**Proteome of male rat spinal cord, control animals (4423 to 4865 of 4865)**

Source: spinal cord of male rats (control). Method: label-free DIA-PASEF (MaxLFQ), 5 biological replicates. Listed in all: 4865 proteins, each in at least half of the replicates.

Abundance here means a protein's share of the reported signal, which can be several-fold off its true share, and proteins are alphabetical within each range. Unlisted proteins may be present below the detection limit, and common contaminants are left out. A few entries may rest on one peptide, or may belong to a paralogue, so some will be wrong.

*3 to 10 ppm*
- Abcc12/Abcc5 (ATP-binding cassette sub-family C member 12)
- Adam15 (Disintegrin and metalloproteinase domain-containing protein 15)
- Adgre1 (Adhesion G protein-coupled receptor E2)
- Adra1b (Alpha-1B adrenergic receptor)
- Alas1 (5-aminolevulinate synthase, non-specific, mitochondrial)
- Alg14 (UDP-N-acetylglucosamine transferase subunit ALG14)
- Ambp (Protein AMBP)
- Amotl2 (Angiomotin-like protein 2)
- Angel1 (Protein angel homolog 1)
- Ankzf1 (tRNA endonuclease ANKZF1)
- Apba3 (Amyloid-beta A4 precursor protein-binding family A member 3)
- Arhgap39 (Rho GTPase-activating protein 39)
- Arl6ip6 (ADP-ribosylation factor-like protein 6-interacting protein 6)
- Axin1 (Axin-1)
- Baalc (Brain and acute leukemia cytoplasmic protein)
- Blzf1 (Golgin-45)
- Bud13 (BUD13 homolog)
- C1s (Complement C1s subcomponent)
- Cacna1h (Voltage-dependent T-type calcium channel subunit alpha-1H)
- Calcb (Calcitonin gene-related peptide 2)
- Caly (Neuron-specific vesicular protein calcyon)
- Camk2n1 (Calcium/calmodulin-dependent protein kinase II inhibitor 1)
- Camk2n2 (Calcium/calmodulin-dependent protein kinase II inhibitor 2)
- Card9 (Caspase recruitment domain-containing protein 9)
- Cartpt (Cocaine- and amphetamine-regulated transcript protein)
- Casc3 (Protein CASC3)
- Casp8 (Caspase-8)
- Cby1 (Protein chibby homolog 1)
- Ccdc8 (Coiled-coil domain-containing protein 8)
- Ccdc86 (Coiled-coil domain-containing protein 86)
- Cd4 (T-cell surface glycoprotein CD4)
- Cdh1 (Cadherin-1)
- Cdh7 (Cadherin-7)
- Cdk2 (Cyclin-dependent kinase 2)
- Cdk4 (Cyclin-dependent kinase 4)
- Cfap298 (Cilia- and flagella-associated protein 298)
- Cgref1 (Cell growth regulator with EF hand domain protein 1)
- Cgrrf1 (Cell growth regulator with RING finger domain protein 1)
- Chrm1 (Muscarinic acetylcholine receptor M1)
- Chrm4 (Muscarinic acetylcholine receptor M4)
- Chrna3 (Neuronal acetylcholine receptor subunit alpha-3)
- Chst1 (Carbohydrate sulfotransferase 1)
- Chst10 (Carbohydrate sulfotransferase 10)
- Clasrp (CLK4-associating serine/arginine rich protein)
- Clp1 (Polyribonucleotide 5'-hydroxyl-kinase Clp1)
- Cndp1 (Beta-Ala-His dipeptidase)
- Cnih2 (Protein cornichon homolog 2)
- Col12a1 (Collagen alpha-1(XII) chain)
- Crip1 (Cysteine-rich protein 1)
- Crls1 (Cardiolipin synthase (CMP-forming))
- Crtc2 (CREB-regulated transcription coactivator 2)
- Cry1/Cry2 (Cryptochrome-1)
- Cybrd1 (Plasma membrane ascorbate-dependent reductase CYBRD1)
- Cyp27a1 (Sterol 26-hydroxylase, mitochondrial)
- CYP2J4/Cyp2j3 (Cytochrome P450 2J4)
- Dalrd3 (DALR anticodon-binding domain-containing protein 3)
- Dap (Death-associated protein 1)
- Dck (Deoxycytidine kinase)
- Def8 (Differentially expressed in FDCP 8 homolog)
- Dhx40 (Probable ATP-dependent RNA helicase DHX40)
- Dis3l (DIS3-like exonuclease 1)
- Dmgdh (Dimethylglycine dehydrogenase, mitochondrial)
- Dnajc25 (DnaJ homolog subfamily C member 25)
- Dnase1l1 (Deoxyribonuclease-1-like 1)
- Dnase2 (Deoxyribonuclease-2-alpha)
- Dnttip1 (Deoxynucleotidyltransferase terminal-interacting protein 1)
- Dpyd (Dihydropyrimidine dehydrogenase [NADP(+)])
- Eef2k (Eukaryotic elongation factor 2 kinase)
- Efnb1 (Ephrin-B1)
- Eif2ak3 (Eukaryotic translation initiation factor 2-alpha kinase 3)
- Elovl7 (Very long chain fatty acid elongase 7)
- Emc9 (ER membrane protein complex subunit 9)
- Esrrg (Estrogen-related receptor gamma)
- F13a1 (Coagulation factor XIII A chain)
- Fam107a (Actin-associated protein FAM107A)
- Fam118b (Protein FAM118B)
- Fam133b (Protein FAM133B)
- Fam221a (Protein FAM221A)
- Fam89b (Leucine repeat adapter protein 25)
- Fbxo25 (F-box only protein 25)
- Fbxw2 (F-box/WD repeat-containing protein 2)
- Fgfr4 (Fibroblast growth factor receptor 4)
- Flt1 (Vascular endothelial growth factor receptor 1)
- Fndc5 (Fibronectin type III domain-containing protein 5)
- Foxo1 (Forkhead box protein O1)
- Fut11 (GDP-fucose protein O-fucosyltransferase 4)
- G6pc3 (Glucose-6-phosphatase 3)
- Gabra4 (Gamma-aminobutyric acid receptor subunit alpha-4)
- Gabrg3 (Gamma-aminobutyric acid receptor subunit gamma-3)
- Gch1 (GTP cyclohydrolase 1)
- Gjb2 (Gap junction beta-2 protein)
- Gjc1 (Gap junction gamma-1 protein)
- Gpn2 (GPN-loop GTPase 2)
- Gpr176 (Probable G-protein coupled receptor 176)
- Gpx2 (Glutathione peroxidase 2)
- Grik4 (Glutamate receptor ionotropic, kainate 4)
- Grin2c/Grin2d (Glutamate receptor ionotropic, NMDA 2C)
- Gsg1l (Germ cell-specific gene 1-like protein)
- Gstt1 (Glutathione S-transferase theta-1)
- Gtdc1 (tRNA-queuosine alpha-mannosyltransferase)
- Gtf2h3 (General transcription factor IIH subunit 3)
- Gucy1b2/Gucy2c/Gucy2d/… (Guanylate cyclase soluble subunit beta-2)
- Haus8 (HAUS augmin-like complex subunit 8)
- Hcfc2 (Host cell factor 2)
- Hcrtr2 (Orexin receptor type 2)
- Hk3 (Hexokinase-3)
- Hmces (Abasic site processing protein HMCES)
- Hmgn3 (High mobility group nucleosome-binding domain-containing protein 3)
- Hpdl (4-hydroxyphenylpyruvate dioxygenase-like protein)
- Hs3st1 (Heparan sulfate glucosamine 3-O-sulfotransferase 1)
- Htr3a (5-hydroxytryptamine receptor 3A)
- Iffo2 (Intermediate filament family orphan 2)
- Ift46 (Intraflagellar transport protein 46 homolog)
- Il18 (Interleukin-18)
- Imp4 (U3 small nucleolar ribonucleoprotein protein IMP4)
- Ints12 (Integrator complex subunit 12)
- Irs1 (Insulin receptor substrate 1)
- Isg20l2 (Interferon-stimulated 20 kDa exonuclease-like 2)
- Jmjd6 (Bifunctional arginine demethylase and lysyl-hydroxylase JMJD6)
- Josd1 (Josephin-1)
- Kansl3 (KAT8 regulatory NSL complex subunit 3)
- Kcnh8 (Voltage-gated delayed rectifier potassium channel KCNH8)
- Kcnk1 (Potassium channel subfamily K member 1)
- Kcnn2 (Small conductance calcium-activated potassium channel protein 2)
- Kctd1 (BTB/POZ domain-containing protein KCTD1)
- Kctd7 (BTB/POZ domain-containing protein KCTD7)
- Klhdc8b (Kelch domain-containing protein 8B)
- Letm2 (LETM1 domain-containing protein LETM2, mitochondrial)
- Lhfpl5 (LHFPL tetraspan subfamily member 5 protein)
- Lhx1/Lhx5 (LIM/homeobox protein Lhx1)
- Lig1 (DNA ligase 1)
- Lix1l (LIX1-like protein)
- Lurap1 (Leucine rich adaptor protein 1)
- Lzts1 (Leucine zipper putative tumor suppressor 1)
- Map3k11 (Mitogen-activated protein kinase kinase kinase 11)
- Mapk7 (Mitogen-activated protein kinase 7)
- Masp1 (Mannan-binding lectin serine protease 1)
- Mdc1 (Mediator of DNA damage checkpoint protein 1)
- Med4 (Mediator of RNA polymerase II transcription subunit 4)
- Mfsd14b (Hippocampus abundant transcript-like protein 1)
- Mgat1 (Alpha-1,3-mannosyl-glycoprotein 2-beta-N-acetylglucosaminyltransferase)
- Mgat5 (Alpha-1,6-mannosylglycoprotein 6-beta-N-acetylglucosaminyltransferase A)
- Mgmt (Methylated-DNA--protein-cysteine methyltransferase)
- Mif4gd (MIF4G domain-containing protein)
- Mknk1 (MAP kinase-interacting serine/threonine-protein kinase 1)
- Mlh1 (DNA mismatch repair protein Mlh1)
- Mrfap1 (MORF4 family-associated protein 1)
- Mt3 (Metallothionein-3)
- Mx1/Mx2/Mx3 (Interferon-induced GTP-binding protein Mx1)
- Mx2/Mx3 (Interferon-induced GTP-binding protein Mx2)
- Myo1a (Unconventional myosin-Ia)
- Nabp2 (SOSS complex subunit B1)
- Nat2 (Arylamine N-acetyltransferase 2)
- Nek6 (Serine/threonine-protein kinase Nek6)
- Nell1 (Protein kinase C-binding protein NELL1)
- Nfya (Nuclear transcription factor Y subunit alpha)
- Nmbr (Neuromedin-B receptor)
- Nmrk1 (Nicotinamide riboside kinase 1)
- Notch1/Notch3 (Neurogenic locus notch homolog protein 1)
- Nrg2 (Pro-neuregulin-2, membrane-bound isoform)
- Nsmce1 (Non-structural maintenance of chromosomes element 1 homolog)
- Ntaq1 (Protein N-terminal glutamine amidohydrolase)
- Ntn1 (Netrin-1)
- Ntsr2 (Neurotensin receptor type 2)
- Otud5 (OTU domain-containing protein 5)
- Otulinl (Inactive ubiquitin thioesterase OTULINL)
- P2rx4 (P2X purinoceptor 4)
- Pagr1 (PAXIP1-associated glutamate-rich protein 1)
- Panx1 (Pannexin-1)
- Parm1 (Prostate androgen-regulated mucin-like protein 1 homolog)
- Pcdh3 (Protocadherin-3)
- Pcnx1 (Pecanex-like protein 1)
- Pde7a (High affinity 3',5'-cyclic-AMP phosphodiesterase 7A)
- Pdlim2 (PDZ and LIM domain protein 2)
- Pheta1 (Sesquipedalian-1)
- Piezo1 (Piezo-type mechanosensitive ion channel component 1)
- Pik3ip1 (Phosphoinositide-3-kinase-interacting protein 1)
- Pkib (cAMP-dependent protein kinase inhibitor beta)
- Plod2/Plod3 (Procollagen-lysine,2-oxoglutarate 5-dioxygenase 2)
- Plvap (Plasmalemma vesicle-associated protein)
- Pold2 (DNA polymerase delta subunit 2)
- Polg (DNA polymerase subunit gamma-1)
- Poll (DNA polymerase lambda)
- Pop4 (Ribonuclease P protein subunit p29)
- Pou3f3 (POU domain, class 3, transcription factor 3)
- Ppdpf (Pancreatic progenitor cell differentiation and proliferation factor)
- Ppp1r14c (Protein phosphatase 1 regulatory subunit 14C)
- Prpf18 (Pre-mRNA-splicing factor 18)
- Prr5 (Proline-rich protein 5)
- Ptgir (Prostacyclin receptor)
- Ptgis (Prostacyclin synthase)
- Ptgs1 (Prostaglandin G/H synthase 1)
- Pum3 (Pumilio homolog 3)
- Pwwp3a (PWWP domain-containing DNA repair factor 3A)
- Pyroxd1 (Pyridine nucleotide-disulfide oxidoreductase domain-containing protein 1)
- Rab3il1 (Guanine nucleotide exchange factor for Rab-3A)
- Rai14 (Ankycorbin)
- Rbmx2 (RNA-binding motif protein, X-linked 2)
- Rbp4 (Retinol-binding protein 4)
- Rcor2 (REST corepressor 2)
- Rffl (E3 ubiquitin-protein ligase rififylin)
- Ripor2 (Rho family-interacting cell polarization regulator 2)
- Rnaseh2b (Ribonuclease H2 subunit B)
- Rnd3 (Rho-related GTP-binding protein RhoE)
- Rnf112 (RING finger protein 112)
- Rnf5 (E3 ubiquitin-protein ligase RNF5)
- Rnpc3 (RNA-binding region-containing protein 3)
- Ros1 (Proto-oncogene tyrosine-protein kinase ROS)
- Rpp40 (Ribonuclease P protein subunit p40)
- Rtn4rl1 (Reticulon-4 receptor-like 1)
- Rxra/Rxrb/Rxrg (Retinoic acid receptor RXR-alpha)
- Rxrb (Retinoic acid receptor RXR-beta)
- Scoc (Short coiled-coil protein)
- Secisbp2 (Selenocysteine insertion sequence-binding protein 2)
- Serpina3n (Serine protease inhibitor A3N)
- Serping1 (Plasma protease C1 inhibitor)
- Siah1 (E3 ubiquitin-protein ligase SIAH1)
- Skap2 (Src kinase-associated phosphoprotein 2)
- Slc11a2 (Natural resistance-associated macrophage protein 2)
- Slc16a10 (Monocarboxylate transporter 10)
- Slc18a3 (Vesicular acetylcholine transporter)
- Slc25a21 (Mitochondrial 2-oxodicarboxylate carrier)
- Slc35b1 (Solute carrier family 35 member B1)
- Slc36a1 (Proton-coupled amino acid transporter 1)
- Slc6a13 (Sodium- and chloride-dependent GABA transporter 2)
- Slc7a3 (Cationic amino acid transporter 3)
- Slit2 (Slit homolog 2 protein)
- Slit3 (Slit homolog 3 protein)
- Smarcad1 (SWI/SNF-related matrix-associated actin-dependent regulator of chromatin subfamily A containing DEAD/H box 1)
- Smim7 (Small integral membrane protein 7)
- Smn1 (Survival motor neuron protein)
- Sp110 (Sp110 nuclear body protein)
- Srebf1 (Sterol regulatory element-binding protein 1)
- Srfbp1 (Serum response factor-binding protein 1)
- Ssh3 (Protein phosphatase Slingshot homolog 3)
- St3gal2 (CMP-N-acetylneuraminate-beta-galactosamide-alpha-2,3-sialyltransferase 2)
- St3gal3 (CMP-N-acetylneuraminate-beta-1,4-galactoside alpha-2,3-sialyltransferase)
- St3gal6 (Type 2 lactosamine alpha-2,3-sialyltransferase)
- St7l (Suppressor of tumorigenicity 7 protein-like)
- Stc1 (Stanniocalcin-1)
- Sting1 (Stimulator of interferon genes protein)
- Sugct (Succinyl-CoA:glutarate CoA-transferase)
- Syf2 (Pre-mRNA-splicing factor SYF2)
- Tab2 (TGF-beta-activated kinase 1 and MAP3K7-binding protein 2)
- Taf9b (Transcription initiation factor TFIID subunit 9B)
- Tceal1 (Transcription elongation factor A protein-like 1)
- Tcp11l2 (T-complex protein 11-like protein 2)
- Tfb2m (Dimethyladenosine transferase 2, mitochondrial)
- Tgfb2 (Transforming growth factor beta-2 proprotein)
- Thra (Thyroid hormone receptor alpha)
- Timm8b (Mitochondrial import inner membrane translocase subunit Tim8 B)
- Timp4 (Metalloproteinase inhibitor 4)
- Tmem176a (Transmembrane protein 176A)
- Tmem184c (Transmembrane protein 184C)
- Tmub2 (Transmembrane and ubiquitin-like domain-containing protein 2)
- Tnfaip1 (BTB/POZ domain-containing adapter for CUL3-mediated RhoA degradation protein 2)
- Tox4 (TOX high mobility group box family member 4)
- Tpst2 (Protein-tyrosine sulfotransferase 2)
- Trak2 (Trafficking kinesin-binding protein 2)
- Trdmt1 (tRNA (cytosine(38)-C(5))-methyltransferase)
- Trim44 (Tripartite motif-containing protein 44)
- Trmt10a (tRNA methyltransferase 10 homolog A)
- Trmt61a (tRNA (adenine(58)-N(1))-methyltransferase catalytic subunit TRMT61A)
- Tshz3 (Teashirt homolog 3)
- Tspan31 (Tetraspanin-31)
- Tspan5 (Tetraspanin-5)
- Ttc17 (Tetratricopeptide repeat protein 17)
- Txnip (Thioredoxin-interacting protein)
- Ube3d (E3 ubiquitin-protein ligase E3D)
- Ugt1a7 (UDP-glucuronosyltransferase 1A7)
- Uhmk1 (Serine/threonine-protein kinase Kist)
- Uxt (Protein UXT)
- Vkorc1 (Vitamin K epoxide reductase complex subunit 1)
- Vopp1 (WW domain binding protein VOPP1)
- Vps54 (Vacuolar protein sorting-associated protein 54)
- Whrn (Whirlin)
- Wscd1 (Sialate:O-sulfotransferase 1)
- Xk (Endoplasmic reticulum membrane adapter protein XK)
- Xkr7 (XK-related protein 7)
- Zc3h12a (Endoribonuclease ZC3H12A)
- Zdhhc7 (Palmitoyltransferase ZDHHC7)
- Znf384 (Zinc finger protein 384)
- Znf385d (Zinc finger protein 385D)

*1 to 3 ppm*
- Aass (Alpha-aminoadipic semialdehyde synthase, mitochondrial)
- Abcc9 (ATP-binding cassette sub-family C member 9)
- Afap1l1 (Actin filament-associated protein 1-like 1)
- Akr1c9 (3-alpha-hydroxysteroid dehydrogenase)
- Aldh1a7 (Aldehyde dehydrogenase, cytosolic 1)
- Alg13 (UDP-N-acetylglucosamine transferase subunit ALG13)
- Amd1 (S-adenosylmethionine decarboxylase proenzyme)
- Amigo2 (Amphoterin-induced protein 2)
- Ankrd54 (Ankyrin repeat domain-containing protein 54)
- Arc (Activity-regulated cytoskeleton-associated protein)
- Atxn1 (Ataxin-1)
- Blnk (B-cell linker protein)
- Cabin1 (Calcineurin-binding protein cabin-1)
- Cacng5 (Voltage-dependent calcium channel gamma-5 subunit)
- Capn10 (Calpain-10)
- Ccdc82 (Coiled-coil domain-containing protein 82)
- Ccnd3 (G1/S-specific cyclin-D3)
- Cd276 (CD276 antigen)
- Cdkl2 (Cyclin-dependent kinase-like 2)
- Cdyl (Chromodomain Y-like protein)
- Cep57 (Centrosomal protein of 57 kDa)
- Cir1 (Corepressor interacting with RBPJ 1)
- Clic6 (Chloride intracellular channel protein 6)
- Clstn2 (Calsyntenin-2)
- Cmklr1 (Chemerin-like receptor 1)
- Cyp4f4/Cyp4f5 (Cytochrome P450 4F4)
- Cyp4v2 (Cytochrome P450 4V2)
- Dlk1 (Protein delta homolog 1)
- Dppa3 (Developmental pluripotency-associated protein 3)
- Elmo3 (Engulfment and cell motility protein 3)
- Emcn (Endomucin)
- Flvcr2 (Choline/ethanolamine transporter FLVCR2)
- Gc (Vitamin D-binding protein)
- Gdf11 (Growth/differentiation factor 11)
- Ggnbp2 (Gametogenetin-binding protein 2)
- Gna15 (Guanine nucleotide-binding protein subunit alpha-15)
- Gng7 (Guanine nucleotide-binding protein G(I)/G(S)/G(O) subunit gamma-7)
- Gpbp1l1 (Vasculin-like protein 1)
- Gpr149 (Probable G-protein coupled receptor 149)
- Gpr26 (G-protein coupled receptor 26)
- Hgh1 (Protein HGH1 homolog)
- Htr5a (5-hydroxytryptamine receptor 5A)
- Igfbp2 (Insulin-like growth factor-binding protein 2)
- Il34 (Interleukin-34)
- Insig2 (Insulin-induced gene 2 protein)
- Insyn1 (Inhibitory synaptic factor 1)
- Jag2 (Protein jagged-2)
- Kcnj12/Kcnj2 (ATP-sensitive inward rectifier potassium channel 12)
- Klhl12 (Kelch-like protein 12)
- Klhl3 (Kelch-like protein 3)
- Ldaf1 (Lipid droplet assembly factor 1)
- Lin54 (Protein lin-54 homolog)
- Lzts2 (Leucine zipper putative tumor suppressor 2)
- Mafg (Transcription factor MafG)
- Marchf2 (E3 ubiquitin-protein ligase MARCHF2)
- Mcfd2 (Multiple coagulation factor deficiency protein 2 homolog)
- Mcl1 (Induced myeloid leukemia cell differentiation protein Mcl-1 homolog)
- Mgat3 (Beta-1,4-mannosyl-glycoprotein 4-beta-N-acetylglucosaminyltransferase)
- Mical2 ([F-actin]-monooxygenase MICAL2)
- Mrgprx1 (Mas-related G-protein coupled receptor member X1)
- Myadml2 (Myeloid-associated differentiation marker-like protein 2)
- Myl4 (Myosin light chain 4)
- Myo16 (Unconventional myosin-XVI)
- N4bp2l2 (NEDD4-binding protein 2-like 2)
- N4bp3 (Nedd4 binding protein 3)
- Nfatc3 (Nuclear factor of activated T-cells, cytoplasmic 3)
- Nfkbib (NF-kappa-B inhibitor beta)
- Nol10 (Nucleolar protein 10)
- Nos1ap (Carboxyl-terminal PDZ ligand of neuronal nitric oxide synthase protein)
- Nsa2 (Ribosome biogenesis protein NSA2 homolog)
- Nsmce2 (E3 SUMO-protein ligase NSE2)
- Nsrp1 (Nuclear speckle splicing regulatory protein 1)
- Nxph4 (Neurexophilin-4)
- Odf2 (Outer dense fiber protein 2)
- Orc2 (Origin recognition complex subunit 2)
- Orc3 (Origin recognition complex subunit 3)
- Pabir1 (P2R1A-PPP2R2A-interacting phosphatase regulator 1)
- Pacc1 (Proton-activated chloride channel)
- Pawr (PRKC apoptosis WT1 regulator protein)
- Pcolce (Procollagen C-endopeptidase enhancer 1)
- Pdss2 (All trans-polyprenyl-diphosphate synthase PDSS2)
- Pi4k2b (Phosphatidylinositol 4-kinase type 2-beta)
- Plekhg5 (Pleckstrin homology domain-containing family G member 5)
- Plekhh3 (Pleckstrin homology domain-containing family H member 3)
- Plekho1 (Pleckstrin homology domain-containing family O member 1)
- Pmch (Pro-MCH)
- Pnlip (Pancreatic triacylglycerol lipase)
- Ppp1r14b (Protein phosphatase 1 regulatory subunit 14B)
- Prelid3b (PRELI domain containing protein 3B)
- Prkd2 (Serine/threonine-protein kinase D2)
- Prr5l (Proline-rich protein 5-like)
- Qsox1 (Sulfhydryl oxidase 1)
- Ralgds (Ral guanine nucleotide dissociation stimulator)
- Repin1 (DNA-binding protein REPIN1)
- Rfx2 (DNA-binding protein RFX2)
- Rilpl2 (RILP-like protein 2)
- Rnase4 (Ribonuclease 4)
- Rnaseh1 (Ribonuclease H1)
- Rnf13 (E3 ubiquitin-protein ligase RNF13)
- Rnf187 (E3 ubiquitin-protein ligase RNF187)
- Rpl37 (Large ribosomal subunit protein eL37)
- Rrp15 (RRP15-like protein)
- Rrp8 (Ribosomal RNA-processing protein 8)
- Sde2 (UBL fusion protein SDE2)
- Senp2 (Sentrin-specific protease 2)
- Sfswap (Splicing factor, suppressor of white-apricot homolog)
- Sh3rf1 (E3 ubiquitin-protein ligase SH3RF1)
- Slc10a4 (Sodium/bile acid cotransporter 4)
- Slc11a1 (Natural resistance-associated macrophage protein 1)
- Slc16a13 (Monocarboxylate transporter 13)
- Slc19a1 (Reduced folate transporter)
- Slc25a38 (Mitochondrial glycine transporter)
- Slc30a4 (Probable proton-coupled zinc antiporter SLC30A4)
- Slc38a9 (Neutral amino acid transporter 9)
- Slc52a3 (Solute carrier family 52, riboflavin transporter, member 3)
- Slc9a5 (Sodium/hydrogen exchanger 5)
- Smarcal1 (SWI/SNF-related matrix-associated actin-dependent regulator of chromatin subfamily A-like protein 1)
- Snip1 (Smad nuclear interacting protein 1)
- Spsb2 (SPRY domain-containing SOCS box protein 2)
- Srd5a1 (3-oxo-5-alpha-steroid 4-dehydrogenase 1)
- Ssx2ip (Afadin- and alpha-actinin-binding protein)
- Syde1 (Rho GTPase-activating protein SYDE1)
- Tada3 (Transcriptional adapter 3)
- Tbxas1 (Thromboxane-A synthase)
- Tcf12 (Transcription factor 12)
- Tepsin (AP-4 complex accessory subunit Tepsin)
- Tesk2 (Dual specificity testis-specific protein kinase 2)
- Tfpi (Tissue factor pathway inhibitor)
- Thbs4 (Thrombospondin-4)
- Tifa (TRAF-interacting protein with FHA domain-containing protein A)
- Timp3 (Metalloproteinase inhibitor 3)
- Tmco4 (Transmembrane and coiled-coil domain-containing protein 4)
- Tmem158 (Transmembrane protein 158)
- Top1mt (DNA topoisomerase I, mitochondrial)
- Trim26 (Tripartite motif-containing protein 26)
- Trnau1ap (tRNA selenocysteine 1-associated protein 1)
- Trub2 (Pseudouridylate synthase TRUB2, mitochondrial)
- Tspan13 (Tetraspanin-13)
- Tut1 (Speckle targeted PIP5K1A-regulated poly(A) polymerase)
- Tyms (Thymidylate synthase)
- Usp42 (Ubiquitin carboxyl-terminal hydrolase 42)
- Utp3 (Something about silencing protein 10)
- Wbp1l (WW domain binding protein 1-like)
- Wdr89 (WD repeat-containing protein 89)
- Wif1 (Wnt inhibitory factor 1)
- Wipf3 (WAS/WASL-interacting protein family member 3)
- Zdhhc18 (Palmitoyltransferase ZDHHC18)
- Zeb1 (Zinc finger E-box-binding homeobox 1)
- Znf574 (Zinc finger protein 574)

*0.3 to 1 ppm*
- Aplnr (Apelin receptor)
- Atp6v0d2 (V-type proton ATPase subunit d 2)
- Bap1 (Ubiquitin carboxyl-terminal hydrolase BAP1)
- Cckbr (Gastrin/cholecystokinin type B receptor)
- Csf1 (Macrophage colony-stimulating factor 1)
- Obsl1 (Obscurin-like protein 1)
- Sdhaf3 (Succinate dehydrogenase assembly factor 3, mitochondrial)
- Taf9 (Transcription initiation factor TFIID subunit 9)
- Tgfbr3 (Transforming growth factor beta receptor type 3)
- Tifab (TRAF-interacting protein with FHA domain-containing protein B)

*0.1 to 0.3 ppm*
- Tmem132d (Transmembrane protein 132D)